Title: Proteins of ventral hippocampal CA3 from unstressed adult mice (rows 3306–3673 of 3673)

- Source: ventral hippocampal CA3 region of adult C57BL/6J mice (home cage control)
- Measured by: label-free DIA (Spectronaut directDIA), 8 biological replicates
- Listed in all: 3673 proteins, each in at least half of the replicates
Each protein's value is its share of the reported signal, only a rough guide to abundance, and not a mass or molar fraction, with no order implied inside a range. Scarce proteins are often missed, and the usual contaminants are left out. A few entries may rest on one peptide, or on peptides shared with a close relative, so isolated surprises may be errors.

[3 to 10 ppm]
- Aagab Alpha- and gamma-adaptin-binding protein p34
- Abcb9 ABC-type oligopeptide transporter ABCB9
- Abcf1 ATP-binding cassette sub-family F member 1
- Abcf3 ATP-binding cassette sub-family F member 3
- Ablim3 Actin-binding LIM protein 3
- Adcy2 Adenylate cyclase type 2
- Adgra1 Adhesion G protein-coupled receptor A1
- Adgrb2 Adhesion G protein-coupled receptor B2
- Agps Alkyldihydroxyacetonephosphate synthase, peroxisomal
- Agrn Agrin
- Agtpbp1 Cytosolic carboxypeptidase 1
- Ahi1 Jouberin
- Aifm3 Apoptosis-inducing factor 3
- Akap10 A-kinase anchor protein 10, mitochondrial
- Akap12 A-kinase anchor protein 12
- Ampd3 AMP deaminase 3
- Anpep Aminopeptidase N
- Apc Adenomatous polyposis coli protein
- Arhgap23 Rho GTPase-activating protein 23
- Arhgef25 Rho guanine nucleotide exchange factor 25
- Arpc1b Actin-related protein 2/3 complex subunit 1B
- As3mt Arsenite methyltransferase
- Atg16l1 Autophagy-related protein 16-1
- Atl3 Atlastin-3
- Bag4 BAG family molecular chaperone regulator 4
- Bcam Basal cell adhesion molecule
- Brinp2 BMP/retinoic acid-inducible neural-specific protein 2
- Bsdc1 BSD domain-containing protein 1
- Bud31 Protein BUD31 homolog
- C2cd4c C2 calcium-dependent domain-containing protein 4C
- Cacna1c Voltage-dependent L-type calcium channel subunit alpha-1C
- Carmil1 F-actin-uncapping protein LRRC16A
- Cav1 Caveolin-1
- Cavin1 Caveolae-associated protein 1
- Ccdc51 Mitochondrial potassium channel
- Ccdc88a Girdin
- Ccdc91 Coiled-coil domain-containing protein 91
- Ccm2 Cerebral cavernous malformations protein 2 homolog
- Cdk17 Cyclin-dependent kinase 17
- Cdkn2aip CDKN2A-interacting protein
- Celf1 CUGBP Elav-like family member 1
- Celsr2 Cadherin EGF LAG seven-pass G-type receptor 2
- Cert1 Ceramide transfer protein
- Ces1c Carboxylesterase 1C
- Cfdp1 Craniofacial development protein 1
- Chd4 Chromodomain-helicase-DNA-binding protein 4
- Cherp Calcium homeostasis endoplasmic reticulum protein
- Chga Chromogranin-A
- Chn1 N-chimaerin
- Clcn3 H(+)/Cl(-) exchange transporter 3
- Clcn4 H(+)/Cl(-) exchange transporter 4
- Clec16a Protein CLEC16A
- Clic6 Chloride intracellular channel protein 6
- Cnnm4 Metal transporter CNNM4
- Cnot7 CCR4-NOT transcription complex subunit 7
- Commd5 COMM domain-containing protein 5
- Cpeb4 Cytoplasmic polyadenylation element-binding protein 4
- Cptp Ceramide-1-phosphate transfer protein
- Csnk1g3 Casein kinase I isoform gamma-3
- Ctu2 Cytoplasmic tRNA 2-thiolation protein 2
- Cutc Copper homeostasis protein cutC homolog
- Dag1 Dystroglycan 1
- Dcc Netrin receptor DCC
- Ddn Dendrin
- Dhx29 ATP-dependent RNA helicase DHX29
- Diaph1 Protein diaphanous homolog 1
- Dkc1 H/ACA ribonucleoprotein complex subunit DKC1
- Dnajc3 DnaJ homolog subfamily C member 3
- Dock7 Dedicator of cytokinesis protein 7
- Dpy30 Protein dpy-30 homolog
- Dtnb Dystrobrevin beta
- Ears2 Nondiscriminating glutamyl-tRNA synthetase EARS2, mitochondrial
- Edc3 Enhancer of mRNA-decapping protein 3
- Egfr Epidermal growth factor receptor
- Eif2b1 Translation initiation factor eIF2B subunit alpha
- Eif3h Eukaryotic translation initiation factor 3 subunit H
- Eif5b Eukaryotic translation initiation factor 5B
- Elfn1 Protein ELFN1
- Eml4 Echinoderm microtubule-associated protein-like 4
- Enpp2 Autotaxin
- Enpp4 Bis(5'-adenosyl)-triphosphatase enpp4
- Erlin1 Erlin-1
- Esyt1 Extended synaptotagmin-1
- Evl Ena/VASP-like protein
- Exoc6 Exocyst complex component 6
- Faf1 FAS-associated factor 1
- Faim Fas apoptotic inhibitory molecule 1
- Fam120b Constitutive coactivator of peroxisome proliferator-activated receptor gamma
- Fbll1 RNA 2'-O-methyltransferase FBLL1
- Fbxl20 F-box/LRR-repeat protein 20
- Fgb Fibrinogen beta chain
- Fibp Acidic fibroblast growth factor intracellular-binding protein
- Flnb Filamin-B
- Fntb Protein farnesyltransferase subunit beta
- Fundc2 FUN14 domain-containing protein 2
- Gabra3 Gamma-aminobutyric acid receptor subunit alpha-3
- Gcat 2-amino-3-ketobutyrate coenzyme A ligase, mitochondrial
- Gcc2 GRIP and coiled-coil domain-containing protein 2
- Gfpt1 Glutamine--fructose-6-phosphate aminotransferase [isomerizing] 1
- Gfra2 GDNF family receptor alpha-2
- Gramd1b Protein Aster-B
- Grid1 Glutamate receptor ionotropic, delta-1
- Grsf1 G-rich sequence factor 1
- Hdac1 Histone deacetylase 1
- Hdac2 Histone deacetylase 2
- Hdgfl2 Hepatoma-derived growth factor-related protein 2
- Hectd1 E3 ubiquitin-protein ligase HECTD1
- Hecw2 E3 ubiquitin-protein ligase HECW2
- Hmbs Porphobilinogen deaminase
- Hspg2 Basement membrane-specific heparan sulfate proteoglycan core protein
- Htatsf1 17S U2 SnRNP complex component HTATSF1
- Ift22 Intraflagellar transport protein 22 homolog
- Igsf9b Protein turtle homolog B
- Iqcb1 IQ calmodulin-binding motif-containing protein 1
- Iqgap1 Ras GTPase-activating-like protein IQGAP1
- Itga6 Integrin alpha-6
- Itgam Integrin alpha-M
- Jph1 Junctophilin-1
- Jph3 Junctophilin-3
- Kcnb1 Potassium voltage-gated channel subfamily B member 1
- Kcnip2 A-type potassium channel modulatory protein KCNIP2
- Kifc2 Kinesin-like protein KIFC2
- Kndc1 Kinase non-catalytic C-lobe domain-containing protein 1
- Krt18 Keratin, type I cytoskeletal 18
- Krt8 Keratin, type II cytoskeletal 8
- Lcp1 Plastin-2
- Limch1 LIM and calponin homology domains-containing protein 1
- Lims1 LIM and senescent cell antigen-like-containing domain protein 1
- Lpp Lipoma-preferred partner homolog
- Lrrc8d Volume-regulated anion channel subunit LRRC8D
- Lzts3 Leucine zipper putative tumor suppressor 3
- Maea E3 ubiquitin-protein transferase MAEA
- Magi1 Membrane-associated guanylate kinase, WW and PDZ domain-containing protein 1
- Mavs Mitochondrial antiviral-signaling protein
- Mbd3 Methyl-CpG-binding domain protein 3
- Mid1ip1 Mid1-interacting protein 1
- Miga1 Mitoguardin 1
- Mlycd Malonyl-CoA decarboxylase, mitochondrial
- Mprip Myosin phosphatase Rho-interacting protein
- Mrpl14 Large ribosomal subunit protein uL14m
- Mrpl38 Large ribosomal subunit protein mL38
- Mrps18a Large ribosomal subunit protein mL66
- Mrps30 Large ribosomal subunit protein mL65
- Mrps35 Small ribosomal subunit protein mS35
- Mrtfb Myocardin-related transcription factor B
- Mt3 Metallothionein-3
- Mta2 Metastasis-associated protein MTA2
- Mybbp1a Myb-binding protein 1A
- Myh11 Myosin-11
- Naa25 N-alpha-acetyltransferase 25, NatB auxiliary subunit
- Naaa N-acylethanolamine-hydrolyzing acid amidase
- Nanp N-acylneuraminate-9-phosphatase
- Nap1l5 Nucleosome assembly protein 1-like 5
- Nasp Nuclear autoantigenic sperm protein
- Ncbp1 Nuclear cap-binding protein subunit 1
- Ncoa7 Nuclear receptor coactivator 7
- Necab1 N-terminal EF-hand calcium-binding protein 1
- Nhp2 H/ACA ribonucleoprotein complex subunit 2
- Nhsl2 NHS-like protein 2
- Nid1 Nidogen-1
- Nploc4 Nuclear protein localization protein 4 homolog
- Ntng1 Netrin-G1
- Nup155 Nuclear pore complex protein Nup155
- Nup160 Nuclear pore complex protein Nup160
- Nup210 Nuclear pore membrane glycoprotein 210
- Nup35 Nucleoporin NUP35
- Olfm2 Noelin-2
- Osbp2 Oxysterol-binding protein 2
- Osgep tRNA N6-adenosine threonylcarbamoyltransferase
- Otud7a OTU domain-containing protein 7A
- Otud7b OTU domain-containing protein 7B
- Pacs2 Phosphofurin acidic cluster sorting protein 2
- Pacsin3 Protein kinase C and casein kinase II substrate protein 3
- Parva Alpha-parvin
- Pcnp PEST proteolytic signal-containing nuclear protein
- Pcsk1 Neuroendocrine convertase 1
- Pde4a 3',5'-cyclic-AMP phosphodiesterase 4A
- Pds5b Sister chromatid cohesion protein PDS5 homolog B
- Pex5 Peroxisomal targeting signal 1 receptor
- Pik3r1 Phosphatidylinositol 3-kinase regulatory subunit alpha
- Pip5k1a Phosphatidylinositol 4-phosphate 5-kinase type-1 alpha
- Pir Pirin
- Pla2g6 85/88 kDa calcium-independent phospholipase A2
- Plpp6 Polyisoprenoid diphosphate/phosphate phosphohydrolase PLPP6
- Pls1 Plastin-1
- Plxna2 Plexin-A2
- Pnn Pinin
- Pnpla6 Patatin-like phospholipase domain-containing protein 6
- Pnpla8 Calcium-independent phospholipase A2-gamma
- Ppip5k1 Inositol hexakisphosphate and diphosphoinositol-pentakisphosphate kinase 1
- Ppp1r12b Protein phosphatase 1 regulatory subunit 12B
- Ppp1r1a Protein phosphatase 1 regulatory subunit 1A
- Prpf31 U4/U6 small nuclear ribonucleoprotein Prp31
- Prrc1 Protein PRRC1
- Ptp4a1 Protein tyrosine phosphatase type IVA 1
- Ptpn1 Tyrosine-protein phosphatase non-receptor type 1
- Ptprj Receptor-type tyrosine-protein phosphatase eta
- Ptrhd1 Putative peptidyl-tRNA hydrolase PTRHD1
- Pum1 Pumilio homolog 1
- Rab22a Ras-related protein Rab-22A
- Ralbp1 RalA-binding protein 1
- Ranbp2 E3 SUMO-protein ligase RanBP2
- Ranbp6 Ran-binding protein 6
- Rars2 Probable arginine--tRNA ligase, mitochondrial
- Rasgrf2 Ras-specific guanine nucleotide-releasing factor 2
- Rbbp7 Histone-binding protein RBBP7
- Rem2 GTP-binding protein REM 2
- Rgs12 Regulator of G-protein signaling 12
- Rilpl1 RILP-like protein 1
- Ripor1 Rho family-interacting cell polarization regulator 1
- Rlbp1 Retinaldehyde-binding protein 1
- Rmc1 Regulator of MON1-CCZ1 complex
- Rprd1a Regulation of nuclear pre-mRNA domain-containing protein 1A
- Rprd1b Regulation of nuclear pre-mRNA domain-containing protein 1B
- Rtkn Rhotekin
- Rusf1 RUS family member 1
- Rwdd2a RWD domain-containing protein 2A
- S100a1 Protein S100-A1
- Samd14 Sterile alpha motif domain-containing protein 14
- Scfd2 Sec1 family domain-containing protein 2
- Scn3b Sodium channel regulatory subunit beta-3
- Sdc3 Syndecan-3
- Sdhaf2 Succinate dehydrogenase assembly factor 2, mitochondrial
- Sec24a Protein transport protein Sec24A
- Selenom Selenoprotein M
- Sema4d Semaphorin-4D
- Serpinh1 Serpin H1
- Sh3bp1 SH3 domain-binding protein 1
- Skic8 Superkiller complex protein 8
- Slc12a6 Solute carrier family 12 member 6
- Slc23a2 Solute carrier family 23 member 2
- Slc4a1 Band 3 anion transport protein
- Slit1 Slit homolog 1 protein
- Slitrk3 SLIT and NTRK-like protein 3
- Smap Small acidic protein
- Smc1a Structural maintenance of chromosomes protein 1A
- Smc3 Structural maintenance of chromosomes protein 3
- Snrk SNF-related serine/threonine-protein kinase
- Snx15 Sorting nexin-15
- Spg7 Mitochondrial inner membrane m-AAA protease component paraplegin
- Spire1 Protein spire homolog 1
- Spon1 Spondin-1
- Spred1 Sprouty-related, EVH1 domain-containing protein 1
- Srp19 Signal recognition particle 19 kDa protein
- Stat3 Signal transducer and activator of transcription 3
- Stk25 Serine/threonine-protein kinase 25
- Sugp2 SURP and G-patch domain-containing protein 2
- Syap1 Synapse-associated protein 1
- Tab1 TGF-beta-activated kinase 1 and MAP3K7-binding protein 1
- Tars2 Threonine--tRNA ligase, mitochondrial
- Tbc1d10a TBC1 domain family member 10A
- Tbc1d15 TBC1 domain family member 15
- Tbce Tubulin-specific chaperone E
- Tbk1 Serine/threonine-protein kinase TBK1
- Tbl1xr1 F-box-like/WD repeat-containing protein TBL1XR1
- Tenm3 Teneurin-3
- Tesc Calcineurin B homologous protein 3
- Tgfbrap1 Transforming growth factor-beta receptor-associated protein 1
- Thsd7a Thrombospondin type-1 domain-containing protein 7A
- Tiam1 Rho guanine nucleotide exchange factor TIAM1
- Tinagl1 Tubulointerstitial nephritis antigen-like
- Tmem121b Transmembrane protein 121B
- Tns3 Tensin-3
- Top2b DNA topoisomerase 2-beta
- Tp53bp1 TP53-binding protein 1
- Tpbg Trophoblast glycoprotein
- Tpmt Thiopurine S-methyltransferase
- Trip12 E3 ubiquitin-protein ligase TRIP12
- Tspyl4 Testis-specific Y-encoded-like protein 4
- Tubgcp2 Gamma-tubulin complex component 2
- Tubgcp3 Gamma-tubulin complex component 3
- Tyro3 Tyrosine-protein kinase receptor TYRO3
- Ubac1 Ubiquitin-associated domain-containing protein 1
- Ubash3b Ubiquitin-associated and SH3 domain-containing protein B
- Ubr1 E3 ubiquitin-protein ligase UBR1
- Ubr3 E3 ubiquitin-protein ligase UBR3
- Ufsp2 Ufm1-specific protease 2
- Umps Uridine 5'-monophosphate synthase
- Usp30 Ubiquitin carboxyl-terminal hydrolase 30
- Usp39 Ubiquitin carboxyl-terminal hydrolase 39
- Usp46 Ubiquitin carboxyl-terminal hydrolase 46
- Vasp Vasodilator-stimulated phosphoprotein
- Vipas39 Spermatogenesis-defective protein 39 homolog
- Vps35l VPS35 endosomal protein-sorting factor-like
- Vps4b Vacuolar protein sorting-associated protein 4B
- Vti1a Vesicle transport through interaction with t-SNAREs homolog 1A
- Wdr45b WD repeat domain phosphoinositide-interacting protein 3
- Wdr82 WD repeat-containing protein 82
- Wnk1 Serine/threonine-protein kinase WNK1
- Xpot Exportin-T
- Yme1l1 ATP-dependent zinc metalloprotease YME1L1
- Yod1 Ubiquitin thioesterase OTU1
- Zmpste24 CAAX prenyl protease 1 homolog
- Znf512 Zinc finger protein 512
- Zswim8 Zinc finger SWIM domain-containing protein 8
- Zyg11b Protein zyg-11 homolog B
- Zzef1 Zinc finger ZZ-type and EF-hand domain-containing protein 1

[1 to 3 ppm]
- Abcb1a ATP-dependent translocase ABCB1
- Aftph Aftiphilin
- Ankrd34b Ankyrin repeat domain-containing protein 34B
- Armh3 Armadillo-like helical domain-containing protein 3
- Atrx Transcriptional regulator ATRX
- C2cd5 C2 domain-containing protein 5
- Cacnb2 Voltage-dependent L-type calcium channel subunit beta-2
- Camlg Guided entry of tail-anchored proteins factor CAMLG
- Cdc73 Parafibromin
- Cdkl5 Cyclin-dependent kinase-like 5
- Cds1 Phosphatidate cytidylyltransferase 1
- Clstn3 Calsyntenin-3
- Cntn4 Contactin-4
- Commd1 COMM domain-containing protein 1
- Cpt1a Carnitine O-palmitoyltransferase 1, liver isoform
- Custos Protein CUSTOS
- Elp6 Elongator complex protein 6
- Fam81a Protein FAM81A
- Gale UDP-glucose 4-epimerase
- Grk3 G protein-coupled receptor kinase 3
- Gstt3 Glutathione S-transferase theta-3
- Gucy1a1 Guanylate cyclase soluble subunit alpha-1
- Hmg20a High mobility group protein 20A
- Ighm Immunoglobulin heavy constant mu
- Ints3 Integrator complex subunit 3
- Irf2bpl Probable E3 ubiquitin-protein ligase IRF2BPL
- Kcmf1 E3 ubiquitin-protein ligase KCMF1
- Kcnq3 Potassium voltage-gated channel subfamily KQT member 3
- Kif3c Kinesin-like protein KIF3C
- Klc4 Kinesin light chain 4
- Lrrtm4 Leucine-rich repeat transmembrane neuronal protein 4
- Lrsam1 E3 ubiquitin-protein ligase LRSAM1
- Maged1 Melanoma-associated antigen D1
- Map4k2 Mitogen-activated protein kinase kinase kinase kinase 2
- Matn4 Matrilin-4
- Myo1c Unconventional myosin-Ic
- Numa1 Nuclear mitotic apparatus protein 1
- Osbpl10 Oxysterol-binding protein-related protein 10
- Pals1 Protein PALS1
- Phka1 Phosphorylase b kinase regulatory subunit alpha, skeletal muscle isoform
- Plrg1 Pleiotropic regulator 1
- Pnck Calcium/calmodulin-dependent protein kinase type 1B
- Pon2 Serum paraoxonase/arylesterase 2
- Ppp4c Serine/threonine-protein phosphatase 4 catalytic subunit
- Prpf6 Pre-mRNA-processing factor 6
- Prrc2c Protein PRRC2C
- Psmg1 Proteasome assembly chaperone 1
- Ptbp3 Polypyrimidine tract-binding protein 3
- Rgs6 Regulator of G-protein signaling 6
- Sap18 Histone deacetylase complex subunit SAP18
- Scoc Short coiled-coil protein
- Sema4a Semaphorin-4A
- Shc3 SHC-transforming protein 3
- Smarcd1 SWI/SNF-related matrix-associated actin-dependent regulator of chromatin subfamily D member 1
- Smcr8 Guanine nucleotide exchange protein SMCR8
- Son Protein SON
- Stx4 Syntaxin-4
- Tgfb1i1 Transforming growth factor beta-1-induced transcript 1 protein
- Ube2q1 Ubiquitin-conjugating enzyme E2 Q1
- Vps41 Vacuolar protein sorting-associated protein 41 homolog
- Washc2 WASH complex subunit 2
- Yes1 Tyrosine-protein kinase Yes
- Zng1 Zinc-regulated GTPase metalloprotein activator 1

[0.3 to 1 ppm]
- Adgrl2 Adhesion G protein-coupled receptor L2
- Ehd2 EH domain-containing protein 2
- Kcnj9 G protein-activated inward rectifier potassium channel 3
- Lama1 Laminin subunit alpha-1
- Nyap2 Neuronal tyrosine-phosphorylated phosphoinositide-3-kinase adapter 2
- Ogfod1 Prolyl 3-hydroxylase OGFOD1
- Plxnd1 Plexin-D1
- U2surp U2 snRNP-associated SURP motif-containing protein